# Clostridioides difficile terD2, Tellurium resistance protein terD2

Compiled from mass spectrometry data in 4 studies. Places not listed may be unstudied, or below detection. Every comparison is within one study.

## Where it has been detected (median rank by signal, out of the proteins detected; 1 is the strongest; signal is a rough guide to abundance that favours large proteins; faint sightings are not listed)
* cultured cells — rank 430 of 1600 (3 studies, 370 to 550)
* cultured cells (Clostridioides difficile with Agathobacter rectalis) — rank 520 of 1700 (1 study)

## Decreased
* spores vs vegetative cells, in spores of Clostridioides difficile 630 vs vegetative cells of Clostridioides difficile 630 grown in culture: 3.2-fold (n=3)